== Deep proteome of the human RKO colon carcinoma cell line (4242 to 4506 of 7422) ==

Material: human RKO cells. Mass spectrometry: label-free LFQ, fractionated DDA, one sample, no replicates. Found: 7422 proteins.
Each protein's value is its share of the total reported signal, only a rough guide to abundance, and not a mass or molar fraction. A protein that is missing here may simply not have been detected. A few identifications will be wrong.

4242. PTAR1 Protein prenyltransferase alpha subunit repeat-containing protein 1 [15 ppm]
4243. MICOS10 MICOS complex subunit MIC10 [15 ppm]
4244. UBE2Q1 Ubiquitin-conjugating enzyme E2 Q1 [15 ppm]
4245. ADAM17 Disintegrin and metalloproteinase domain-containing protein 17 [15 ppm]
4246. FNDC3B Fibronectin type III domain-containing protein 3B [15 ppm]
4247. NFYC Nuclear transcription factor Y subunit gamma [15 ppm]
4248. AAGAB Alpha- and gamma-adaptin-binding protein p34 [15 ppm]
4249. ARFIP2 Arfaptin-2 [15 ppm]
4250. CC2D1B Coiled-coil and C2 domain-containing protein 1B [15 ppm]
4251. NUF2 Kinetochore protein Nuf2 [15 ppm]
4252. STXBP2 Syntaxin-binding protein 2 [15 ppm]
4253. MRPS33 Small ribosomal subunit protein mS33 [15 ppm]
4254. NOL3 Nucleolar protein 3 [15 ppm]
4255. MAPK9 Mitogen-activated protein kinase 9 [15 ppm]
4256. NUDT16 U8 snoRNA-decapping enzyme [15 ppm]
4257. ACSF2 Medium-chain acyl-CoA ligase ACSF2, mitochondrial [15 ppm]
4258. IBA57 Iron-sulfur cluster assembly factor IBA57, mitochondrial [15 ppm]
4259. DPY19L1 Protein C-mannosyl-transferase DPY19L1 [15 ppm]
4260. CENATAC Centrosomal AT-AC splicing factor [15 ppm]
4261. VPS72 Vacuolar protein sorting-associated protein 72 homolog [15 ppm]
4262. GTF2H4 General transcription factor IIH subunit 4 [15 ppm]
4263. PLEK2 Pleckstrin-2 [15 ppm]
4264. MRPL22 Large ribosomal subunit protein uL22m [15 ppm]
4265. SLC25A19 Mitochondrial thiamine pyrophosphate carrier [15 ppm]
4266. PDPK1/PDPK2P 3-phosphoinositide-dependent protein kinase 1 [15 ppm]
4267. NOL12 Nucleolar protein 12 [15 ppm]
4268. PUS3 tRNA pseudouridine(38/39) synthase [15 ppm]
4269. CYB5R4 Cytochrome b5 reductase 4 [15 ppm]
4270. CDCA7L Cell division cycle-associated 7-like protein [15 ppm]
4271. MZT2B Mitotic-spindle organizing protein 2B [15 ppm]
4272. CDC34 Ubiquitin-conjugating enzyme E2 R1 [15 ppm]
4273. SP3 Transcription factor Sp3 [15 ppm]
4274. KIF20B Kinesin-like protein KIF20B [15 ppm]
4275. PARVB Beta-parvin [15 ppm]
4276. DHX34 Probable ATP-dependent RNA helicase DHX34 [15 ppm]
4277. SRBD1 S1 RNA-binding domain-containing protein 1 [15 ppm]
4278. ENAH Protein enabled homolog [15 ppm]
4279. TRPC4AP Short transient receptor potential channel 4-associated protein [15 ppm]
4280. HELZ2 3'-5' exoribonuclease HELZ2 [15 ppm]
4281. MT-CO3 Cytochrome c oxidase subunit 3 [15 ppm]
4282. TUBGCP5 Gamma-tubulin complex component 5 [15 ppm]
4283. PRORP Mitochondrial ribonuclease P catalytic subunit [15 ppm]
4284. LCMT1 Leucine carboxyl methyltransferase 1 [15 ppm]
4285. HEATR6 HEAT repeat-containing protein 6 [15 ppm]
4286. PPOX Protoporphyrinogen oxidase [15 ppm]
4287. LRRC8E Volume-regulated anion channel subunit LRRC8E [15 ppm]
4288. TRIM24 Transcription intermediary factor 1-alpha [15 ppm]
4289. H7C0C1 ATP synthase peripheral stalk subunit OSCP, mitochondrial [15 ppm]
4290. ARK2N Protein ARK2N [15 ppm]
4291. KAT6A Histone acetyltransferase KAT6A [15 ppm]
4292. PHKG2 Phosphorylase b kinase gamma catalytic chain, liver/testis isoform [15 ppm]
4293. SMARCAL1 SWI/SNF-related matrix-associated actin-dependent regulator of chromatin subfamily A-like protein 1 [15 ppm]
4294. SYVN1 E3 ubiquitin-protein ligase synoviolin [15 ppm]
4295. POLR3D DNA-directed RNA polymerase III subunit RPC4 [15 ppm]
4296. DENND10/DENND10P1 DENN domain-containing protein 10 [15 ppm]
4297. MED15 Mediator of RNA polymerase II transcription subunit 15 [14 ppm]
4298. TRAPPC12 Trafficking protein particle complex subunit 12 [14 ppm]
4299. USP32 Ubiquitin carboxyl-terminal hydrolase 32 [14 ppm]
4300. ZDHHC5 Palmitoyltransferase ZDHHC5 [14 ppm]
4301. DOCK6 Dedicator of cytokinesis protein 6 [14 ppm]
4302. RDH13 Retinol dehydrogenase 13 [14 ppm]
4303. GABPB1 GA-binding protein subunit beta-1 [14 ppm]
4304. RASA2 Ras GTPase-activating protein 2 [14 ppm]
4305. NSUN6 tRNA (cytosine(72)-C(5))-methyltransferase NSUN6 [14 ppm]
4306. FN3KRP Ketosamine-3-kinase [14 ppm]
4307. NBEAL2 Neurobeachin-like protein 2 [14 ppm]
4308. ITPRIP Inositol 1,4,5-trisphosphate receptor-interacting protein [14 ppm]
4309. CCDC32 Coiled-coil domain-containing protein 32 [14 ppm]
4310. SLC25A32 Solute carrier family 25 member 32 [14 ppm]
4311. LPCAT3 Lysophospholipid acyltransferase 5 [14 ppm]
4312. RNF14 E3 ubiquitin-protein ligase RNF14 [14 ppm]
4313. CDC26 Anaphase-promoting complex subunit CDC26 [14 ppm]
4314. N4BP1 NEDD4-binding protein 1 [14 ppm]
4315. DUS1L tRNA-dihydrouridine(16/17) synthase [NAD(P)(+)]-like [14 ppm]
4316. RWDD4 RWD domain-containing protein 4 [14 ppm]
4317. WDR4 tRNA (guanine-N(7)-)-methyltransferase non-catalytic subunit WDR4 [14 ppm]
4318. COQ6 Ubiquinone biosynthesis monooxygenase COQ6, mitochondrial [14 ppm]
4319. CD320 CD320 antigen [14 ppm]
4320. MSTO1 Protein misato homolog 1 [14 ppm]
4321. EXOC3L4 Exocyst complex component 3-like protein 4 [14 ppm]
4322. TOLLIP Toll-interacting protein [14 ppm]
4323. CDKN2AIPNL CDKN2AIP N-terminal-like protein [14 ppm]
4324. TRMT2B tRNA (uracil-5-)-methyltransferase homolog B [14 ppm]
4325. MACROD1 ADP-ribose glycohydrolase MACROD1 [14 ppm]
4326. ELMOD2 ELMO domain-containing protein 2 [14 ppm]
4327. NEPRO Nucleolus and neural progenitor protein [14 ppm]
4328. PEX11B Peroxisomal membrane protein 11B [14 ppm]
4329. DNASE2 Deoxyribonuclease-2-alpha [14 ppm]
4330. STEEP1 STING ER exit protein [14 ppm]
4331. STK38 Serine/threonine-protein kinase 38 [14 ppm]
4332. AIDA Axin interactor, dorsalization-associated protein [14 ppm]
4333. HLCS Biotin--protein ligase [14 ppm]
4334. LACTB Serine beta-lactamase-like protein LACTB, mitochondrial [14 ppm]
4335. STX18 Syntaxin-18 [14 ppm]
4336. RSRC1 Serine/Arginine-related protein 53 [14 ppm]
4337. CDK2AP1 Cyclin-dependent kinase 2-associated protein 1 [14 ppm]
4338. IMPACT [14 ppm]
4339. TOM1 Target of Myb1 membrane trafficking protein [14 ppm]
4340. NOCT Nocturnin [14 ppm]
4341. RIMOC1 RAB7A-interacting MON1-CCZ1 complex subunit 1 [14 ppm]
4342. BRAP BRCA1-associated protein [14 ppm]
4343. CHM Rab proteins geranylgeranyltransferase component A 1 [14 ppm]
4344. PATZ1 POZ-, AT hook-, and zinc finger-containing protein 1 [14 ppm]
4345. MGST2 Microsomal glutathione S-transferase 2 [14 ppm]
4346. EXOG Nuclease EXOG, mitochondrial [14 ppm]
4347. DSC1 Desmocollin-1 [14 ppm]
4348. ZNF706 Zinc finger protein 706 [14 ppm]
4349. AGPAT2 1-acyl-sn-glycerol-3-phosphate acyltransferase beta [14 ppm]
4350. URGCP Up-regulator of cell proliferation [14 ppm]
4351. RBBP9 Serine hydrolase RBBP9 [14 ppm]
4352. ANKRD13A Ankyrin repeat domain-containing protein 13A [14 ppm]
4353. VPS8 Vacuolar protein sorting-associated protein 8 homolog [14 ppm]
4354. MECR Enoyl-[acyl-carrier-protein] reductase, mitochondrial [14 ppm]
4355. ZC2HC1A Zinc finger C2HC domain-containing protein 1A [14 ppm]
4356. PIK3R1 Phosphatidylinositol 3-kinase regulatory subunit alpha [14 ppm]
4357. ENO3 Beta-enolase [14 ppm]
4358. MKKS Alternative protein MKKS [14 ppm]
4359. HEATR5B HEAT repeat-containing protein 5B [14 ppm]
4360. OARD1 ADP-ribose glycohydrolase OARD1 [14 ppm]
4361. MFSD10 Major facilitator superfamily domain-containing protein 10 [14 ppm]
4362. SPAG1 [14 ppm]
4363. ATRIP ATR-interacting protein [14 ppm]
4364. MMACHC Cyanocobalamin reductase / alkylcobalamin dealkylase [14 ppm]
4365. MRPL30 Large ribosomal subunit protein uL30m [14 ppm]
4366. NECTIN2 Nectin-2 [14 ppm]
4367. MAX Protein max [14 ppm]
4368. POLQ DNA polymerase theta [14 ppm]
4369. NSMCE4A Non-structural maintenance of chromosomes element 4 homolog A [14 ppm]
4370. CASKIN2 Caskin-2 [14 ppm]
4371. APAF1 Apoptotic protease-activating factor 1 [14 ppm]
4372. MSMO1 Methylsterol monooxygenase 1 [14 ppm]
4373. A8K7W3 Protein SGT1 homolog [14 ppm]
4374. APTX Aprataxin [14 ppm]
4375. CSRP2 Cysteine and glycine-rich protein 2 [14 ppm]
4376. ECSIT Evolutionarily conserved signaling intermediate in Toll pathway, mitochondrial [14 ppm]
4377. SYK Tyrosine-protein kinase SYK [14 ppm]
4378. MTG1 Mitochondrial GTPase 1 [14 ppm]
4379. KCMF1 E3 ubiquitin-protein ligase KCMF1 [14 ppm]
4380. TSC22D2 TSC22 domain family protein 2 [14 ppm]
4381. STRIP1 Striatin-interacting protein 1 [14 ppm]
4382. ZNG1B Zinc-regulated GTPase metalloprotein activator 1B [14 ppm]
4383. ARHGAP45 Rho GTPase-activating protein 45 [14 ppm]
4384. TADA2B Transcriptional adapter 2-beta [14 ppm]
4385. ATF7IP Activating transcription factor 7-interacting protein 1 [14 ppm]
4386. TPRKB EKC/KEOPS complex subunit TPRKB [14 ppm]
4387. UIMC1 BRCA1-A complex subunit RAP80 [14 ppm]
4388. TSC22D1 TSC22 domain family protein 1 [14 ppm]
4389. SERINC1 Serine incorporator 1 [14 ppm]
4390. PTGR3 Prostaglandin reductase 3 [14 ppm]
4391. CHCHD1 Small ribosomal subunit protein mS37 [14 ppm]
4392. FADD FAS-associated death domain protein [14 ppm]
4393. CHMP6 Charged multivesicular body protein 6 [14 ppm]
4394. WDR73 Integrator complex assembly factor WDR73 [14 ppm]
4395. MGRN1 E3 ubiquitin-protein ligase MGRN1 [14 ppm]
4396. PIKFYVE 1-phosphatidylinositol 3-phosphate 5-kinase [14 ppm]
4397. SNTB2 Beta-2-syntrophin [14 ppm]
4398. ZC3H13 Zinc finger CCCH domain-containing protein 13 [14 ppm]
4399. DYRK1A Dual specificity tyrosine-phosphorylation-regulated kinase 1A [14 ppm]
4400. RBMXL1 RNA binding motif protein, X-linked-like-1 [14 ppm]
4401. ALAS1 5-aminolevulinate synthase, non-specific, mitochondrial [14 ppm]
4402. ZNF384 Zinc finger protein 384 [14 ppm]
4403. ISCA2 Iron-sulfur cluster assembly 2 homolog, mitochondrial [14 ppm]
4404. LRRC41 Leucine-rich repeat-containing protein 41 [14 ppm]
4405. PODXL Podocalyxin [14 ppm]
4406. GAS8 Dynein regulatory complex subunit 4 [14 ppm]
4407. HMGN2 Non-histone chromosomal protein HMG-17 [14 ppm]
4408. CMC1 COX assembly mitochondrial protein homolog [14 ppm]
4409. ITPKA Inositol-trisphosphate 3-kinase A [14 ppm]
4410. SKP2 S-phase kinase-associated protein 2 [14 ppm]
4411. DNAJB11 DnaJ homolog subfamily B member 11 [14 ppm]
4412. DNAJC21 DnaJ homolog subfamily C member 21 [13 ppm]
4413. HMGCL Hydroxymethylglutaryl-CoA lyase, mitochondrial [13 ppm]
4414. MGA MAX gene-associated protein [13 ppm]
4415. RBIS Ribosomal biogenesis factor [13 ppm]
4416. MIS12 Protein MIS12 homolog [13 ppm]
4417. FIS1 Mitochondrial fission 1 protein [13 ppm]
4418. IRAK1 Interleukin-1 receptor-associated kinase 1 [13 ppm]
4419. FAM32A Protein FAM32A [13 ppm]
4420. TRIM47 E3 ubiquitin-protein ligase TRIM47 [13 ppm]
4421. GATD1 Glutamine amidotransferase-like class 1 domain-containing protein 1 [13 ppm]
4422. CDKAL1 Threonylcarbamoyladenosine tRNA methylthiotransferase [13 ppm]
4423. CACTIN Splicing factor Cactin [13 ppm]
4424. CNNM3 Metal transporter CNNM3 [13 ppm]
4425. STAT5A Signal transducer and activator of transcription 5A [13 ppm]
4426. TMEM256 Transmembrane protein 256 [13 ppm]
4427. ERICH5 Glutamate-rich protein 5 [13 ppm]
4428. DYNLT1 Dynein light chain Tctex-type 1 [13 ppm]
4429. SKA1 SKA complex subunit 1 [13 ppm]
4430. ABHD16A Phosphatidylserine lipase ABHD16A [13 ppm]
4431. BCL7B B-cell CLL/lymphoma 7 protein family member B [13 ppm]
4432. ASCC1 Activating signal cointegrator 1 complex subunit 1 [13 ppm]
4433. PAAF1 Proteasomal ATPase-associated factor 1 [13 ppm]
4434. MMAB Corrinoid adenosyltransferase MMAB [13 ppm]
4435. POLE2 DNA polymerase epsilon subunit 2 [13 ppm]
4436. GUSB Beta-glucuronidase [13 ppm]
4437. DLC1 Rho GTPase-activating protein 7 [13 ppm]
4438. MTF2 Metal-response element-binding transcription factor 2 [13 ppm]
4439. CMC2 COX assembly mitochondrial protein 2 homolog [13 ppm]
4440. NPEPL1 Probable aminopeptidase NPEPL1 [13 ppm]
4441. LENG9 Leukocyte receptor cluster member 9 [13 ppm]
4442. UBAC1 Ubiquitin-associated domain-containing protein 1 [13 ppm]
4443. CYP20A1 Cytochrome P450 20A1 [13 ppm]
4444. TBC1D10A TBC1 domain family member 10A [13 ppm]
4445. SGTB Small glutamine-rich tetratricopeptide repeat-containing protein beta [13 ppm]
4446. HAUS4 HAUS augmin-like complex subunit 4 [13 ppm]
4447. TBC1D5 TBC1 domain family member 5 [13 ppm]
4448. VPS13D Intermembrane lipid transfer protein VPS13D [13 ppm]
4449. RILPL1 RILP-like protein 1 [13 ppm]
4450. KDM2B Lysine-specific demethylase 2B [13 ppm]
4451. RSBN1 Lysine-specific demethylase 9 [13 ppm]
4452. SCPEP1 Retinoid-inducible serine carboxypeptidase [13 ppm]
4453. KIDINS220 Kinase D-interacting substrate of 220 kDa [13 ppm]
4454. NT5C3B 7-methylguanosine phosphate-specific 5'-nucleotidase [13 ppm]
4455. HDAC8 Histone deacetylase 8 [13 ppm]
4456. MXRA7 Matrix-remodeling-associated protein 7 [13 ppm]
4457. INTS8 Integrator complex subunit 8 [13 ppm]
4458. DCAF16 DDB1- and CUL4-associated factor 16 [13 ppm]
4459. FRY Protein furry homolog [13 ppm]
4460. NT5DC3 5'-nucleotidase domain-containing protein 3 [13 ppm]
4461. FLVCR1 Choline/ethanolamine transporter FLVCR1 [13 ppm]
4462. WDR37 WD repeat-containing protein 37 [13 ppm]
4463. EPS8 Epidermal growth factor receptor kinase substrate 8 [13 ppm]
4464. PIGK GPI-anchor transamidase [13 ppm]
4465. ATG9A Autophagy-related protein 9A [13 ppm]
4466. CYTH2 Cytohesin-2 [13 ppm]
4467. SPAST Spastin [13 ppm]
4468. PEX1 Peroxisomal ATPase PEX1 [13 ppm]
4469. TIMM29 Mitochondrial import inner membrane translocase subunit Tim29 [13 ppm]
4470. MICU1 Calcium uptake protein 1, mitochondrial [13 ppm]
4471. SIRT5 NAD-dependent protein deacylase sirtuin-5, mitochondrial [13 ppm]
4472. TNIP1 TNFAIP3-interacting protein 1 [13 ppm]
4473. TOR1A Torsin-1A [13 ppm]
4474. PIAS1 E3 SUMO-protein ligase PIAS1 [13 ppm]
4475. COQ3 Ubiquinone biosynthesis O-methyltransferase, mitochondrial [13 ppm]
4476. EDRF1 Erythroid differentiation-related factor 1 [13 ppm]
4477. RBM7 RNA-binding protein 7 [13 ppm]
4478. MON1B Vacuolar fusion protein MON1 homolog B [13 ppm]
4479. PSMG3 Proteasome assembly chaperone 3 [13 ppm]
4480. ACAD8 Isobutyryl-CoA dehydrogenase, mitochondrial [13 ppm]
4481. PSEN1 Presenilin-1 [13 ppm]
4482. NDUFAF5 Arginine-hydroxylase NDUFAF5, mitochondrial [13 ppm]
4483. RBM45 RNA-binding protein 45 [13 ppm]
4484. CPNE2 Copine-2 [13 ppm]
4485. ELL2 RNA polymerase II elongation factor ELL2 [13 ppm]
4486. MAFK Transcription factor MafK [13 ppm]
4487. GEMIN7 Gem-associated protein 7 [13 ppm]
4488. GGA2 ADP-ribosylation factor-binding protein GGA2 [13 ppm]
4489. MFN1 Mitofusin-1 [13 ppm]
4490. LGMN Legumain [13 ppm]
4491. GALNT1 Polypeptide N-acetylgalactosaminyltransferase 1 [13 ppm]
4492. CIT Citron Rho-interacting kinase [13 ppm]
4493. DNAAF4 Dynein axonemal assembly factor 4 [13 ppm]
4494. TANC1 Protein TANC1 [13 ppm]
4495. TXNDC15 Thioredoxin domain-containing protein 15 [13 ppm]
4496. DHRS4/DHRS4L2 Dehydrogenase/reductase SDR family member 4 [13 ppm]
4497. RBM15B Putative RNA-binding protein 15B [13 ppm]
4498. LRRC57 Leucine-rich repeat-containing protein 57 [13 ppm]
4499. SLC35F6 Solute carrier family 35 member F6 [13 ppm]
4500. CDK8 Cyclin-dependent kinase 8 [13 ppm]
4501. CEP135 Centrosomal protein of 135 kDa [13 ppm]
4502. RPP25L Ribonuclease P protein subunit p25-like protein [13 ppm]
4503. HUS1 Checkpoint protein HUS1 [13 ppm]
4504. BORCS5 BLOC-1-related complex subunit 5 [13 ppm]
4505. PTDSS2 Phosphatidylserine synthase 2 [13 ppm]
4506. WASH3P/WASH2P/WASHC1 Putative WAS protein family homolog 3 [13 ppm]